## Metabolite changes in human A549 lung cancer cells after 16 h of mild nutrient starvation

Cells were switched from standard DMEM with fetal bovine serum to a mild starvation medium with reduced glucose (5 mM) and glutamine (2 mM) and dialyzed serum for 16 hours. The study uses this short-term fasting model to lower cytosolic acetyl-CoA, which is made largely from citrate exported from mitochondria and cleaved by ATP-citrate lyase, and also from acetate by ACSS2. The study proposes that lower cytosolic acetyl-CoA is sensed by the mitochondrial protein NLRX1 to trigger mitophagy.

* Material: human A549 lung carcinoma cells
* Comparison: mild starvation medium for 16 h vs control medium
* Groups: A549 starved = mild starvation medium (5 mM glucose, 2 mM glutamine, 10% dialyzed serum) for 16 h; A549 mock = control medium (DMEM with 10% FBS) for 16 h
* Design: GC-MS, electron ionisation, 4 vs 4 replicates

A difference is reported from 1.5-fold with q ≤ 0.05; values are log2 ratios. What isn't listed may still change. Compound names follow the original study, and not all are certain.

Of 30 compounds tested, 1 was higher and 8 lower in “A549 starved” than in “A549 mock”.

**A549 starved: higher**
Threonine: +0.9, 4/4 agree, q=4e-06.

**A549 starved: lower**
Glutamine: -1.1, 4/4 agree, q=3e-08; cis-Aconitic acid: -1.0, 4/4 agree, q=3e-08; Citric acid: -1.0, 4/4 agree, q=3e-08; Asparagine: -0.9, 4/4 agree, q=5e-08; Malic acid: -0.9, 4/4 agree, q=7e-08; Proline: -0.7, 4/4 agree, q=2e-07; Fumaric acid: -0.7, 4/4 agree, q=2e-07; Glutamic acid: -0.6, 4/4 agree, q=6e-07.

Glutamine and glutamate fall along with the TCA cycle intermediates citrate, cis-aconitate, fumarate and malate. This fits reduced glutamine supply feeding less carbon into the cycle through anaplerosis. Threonine rises.